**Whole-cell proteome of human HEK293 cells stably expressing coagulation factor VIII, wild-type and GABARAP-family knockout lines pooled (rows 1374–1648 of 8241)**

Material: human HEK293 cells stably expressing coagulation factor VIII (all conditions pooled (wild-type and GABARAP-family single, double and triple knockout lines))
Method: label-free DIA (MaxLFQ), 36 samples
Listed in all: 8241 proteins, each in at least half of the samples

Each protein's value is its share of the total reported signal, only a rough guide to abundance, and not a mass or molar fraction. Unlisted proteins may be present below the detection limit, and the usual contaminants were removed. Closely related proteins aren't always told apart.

rank,gene,share (ppm)
1374,COA7,98
1375,PRPF6,98
1376,SKIC8,98
1377,PLP2,98
1378,CCDC47,98
1379,BCAT1,98
1380,AIMP2,98
1381,NDUFS7,98
1382,UBE2A,97
1383,TMED5,97
1384,JAGN1,97
1385,NLE1,97
1386,MCMBP,97
1387,BAG2,97
1388,GMFB,97
1389,SEC63,97
1390,UAP1,97
1391,EXOSC2,97
1392,AASDHPPT,97
1393,TSR2,97
1394,ACIN1,97
1395,MRPL45,97
1396,ATP6V1H,97
1397,RNF20,96
1398,RNPEP,96
1399,ATP5PF,96
1400,VAPB,96
1401,AP1M1,96
1402,HSPBP1,96
1403,NIPSNAP2,96
1404,GRSF1,96
1405,MSH2,96
1406,PLOD1,96
1407,DNAJC19,96
1408,UCHL3,96
1409,MRPS16,96
1410,PITPNA,95
1411,NUDT11,95
1412,EMC1,95
1413,GSTK1,95
1414,IARS2,95
1415,EPHX1,95
1416,TMEM11,95
1417,NDUFA12,95
1418,NDUFAF3,95
1419,ATOX1,95
1420,BLOC1S3,95
1421,SON,95
1422,POLR2E,95
1423,POLR2A,95
1424,CKAP5,95
1425,RAB35,95
1426,MAPK3,94
1427,CSTF2,94
1428,KIFBP,94
1429,DDX18,94
1430,PDXP,94
1431,PPP4C,94
1432,CYFIP1,94
1433,KLHL13,94
1434,PEF1,94
1435,BASP1,94
1436,MRPS28,94
1437,NUDCD2,94
1438,GNAI2,94
1439,SERPINH1,93
1440,NAPA,93
1441,NUP205,93
1442,TSNAX,93
1443,RPRD1A,93
1444,SMARCA4,93
1445,TOMM22,93
1446,TIMM23,93
1447,CFAP20,93
1448,NCLN,93
1449,DDX19A,93
1450,NDUFB1,93
1451,NENF,93
1452,PARP2,93
1453,ALKBH8,93
1454,MRPL24,93
1455,EIF2B5,93
1456,MPG,93
1457,IFT25,93
1458,THOC3,92
1459,RPS27L,92
1460,MRPL47,92
1461,CCDC134,92
1462,RAB3GAP2,92
1463,TWF1,92
1464,SRSF9,92
1465,CPSF3,92
1466,DLG1,92
1467,CEPT1,92
1468,STRN3,92
1469,MRPL22,92
1470,CDC42,91
1471,DDX24,91
1472,SNRPF,91
1473,EXOSC10,91
1474,CEP76,91
1475,SELENOI,91
1476,SRSF5,91
1477,LSM12,91
1478,POLR2H,91
1479,SART3,91
1480,SEC24C,91
1481,ACAA2,91
1482,AP2A2,90
1483,SLC25A4,90
1484,IDH1,90
1485,LGMN,90
1486,PLCH1,90
1487,PRRC2A,90
1488,GORASP2,90
1489,CD47,90
1490,QSOX2,90
1491,FAM50A,90
1492,HIBADH,90
1493,SMARCE1,90
1494,XPO5,90
1495,COPS8,90
1496,LLGL1,90
1497,RPS6KA3,90
1498,COX6B1,90
1499,MGST3,90
1500,HBS1L,90
1501,WBP2,90
1502,ZYX,90
1503,EBP,90
1504,PCYOX1,89
1505,POLA2,89
1506,NOP2,89
1507,PAIP1,89
1508,METAP2,89
1509,ASF1A,89
1510,ABCF2,89
1511,NRDC,89
1512,NUP43,89
1513,APIP,89
1514,UHRF1,89
1515,MAP7D3,89
1516,ITGB1,89
1517,CHP1,89
1518,C8orf33,89
1519,TUBG1,89
1520,HMOX2,89
1521,GYG1,89
1522,PHF5A,89
1523,PALS2,89
1524,GTF3C4,89
1525,SUPT5H,89
1526,SLC25A1,89
1527,COPS5,88
1528,ATP2B1,88
1529,GTF3C2,88
1530,MTX1,88
1531,AK3,88
1532,AAMP,88
1533,FDXR,88
1534,PRPF31,88
1535,FBXO22,88
1536,ATP5MJ,88
1537,PGLS,88
1538,UBFD1,88
1539,GTF3C5,88
1540,EXOSC4,88
1541,RECQL,87
1542,CPVL,87
1543,MAP2K2,87
1544,EIF1,87
1545,UNC45A,87
1546,ACYP1,87
1547,PRC1,87
1548,RALY,87
1549,CPSF2,87
1550,ACTBL2,87
1551,RFC5,87
1552,PURA,87
1553,DIS3,87
1554,PNN,87
1555,TMED9,87
1556,OSTC,87
1557,GPHN,87
1558,PPIF,87
1559,RTCA,86
1560,ACOT13,86
1561,BZW2,86
1562,PPP6C,86
1563,CYB5B,86
1564,GPKOW,86
1565,XRN2,86
1566,MAZ,86
1567,KLC1,86
1568,MRPL17,86
1569,PPWD1,86
1570,SPTLC1,86
1571,LSM1,86
1572,OXSR1,86
1573,PIR,86
1574,CISD2,86
1575,SUPT4H1,86
1576,CZIB,85
1577,PDHX,85
1578,SPCS3,85
1579,SH3BGRL3,85
1580,MRPL46,85
1581,CLUH,85
1582,DIDO1,85
1583,ABI1,85
1584,PTRHD1,85
1585,CTNNA1,85
1586,ABHD10,85
1587,NUP50,85
1588,ALDH3A2,85
1589,PMPCA,85
1590,PARP16,85
1591,PTPN1,84
1592,ELP1,84
1593,CAPNS1,84
1594,NUP98,84
1595,PKN2,84
1596,SGPL1,84
1597,RPRD1B,84
1598,RPAP3,84
1599,COPS3,84
1600,ZBTB10,84
1601,PPA2,84
1602,OSBPL9,84
1603,LYPLA1,84
1604,BCAT2,84
1605,WDR70,84
1606,NVL,84
1607,NUCB2,84
1608,ACAD9,84
1609,MRPS31,84
1610,MRPL53,84
1611,PSMD10,83
1612,MRI1,83
1613,DHCR7,83
1614,NCOA5,83
1615,FMR1,83
1616,MRE11,83
1617,BAZ1B,83
1618,MRPL39,83
1619,CLASP2,83
1620,ATP5F1E/ATP5F1EP2,83
1621,SSRP1,83
1622,AMBRA1,83
1623,PTGES2,83
1624,GNL2,83
1625,SENP3,83
1626,MCCC2,83
1627,ELMOD2,83
1628,PRRC1,83
1629,NIT2,83
1630,TSPO,83
1631,HRAS,83
1632,PIK3AP1,83
1633,SEL1L,82
1634,UBA3,82
1635,DCAF7,82
1636,MRPL4,82
1637,TMOD3,82
1638,PAPSS1,82
1639,PAXX,82
1640,PGM1,82
1641,PHF8,82
1642,PPP3CA,82
1643,SARS2,82
1644,COPE,82
1645,DNAJB4,82
1646,NTPCR,82
1647,BTAF1,82
1648,REEP5,82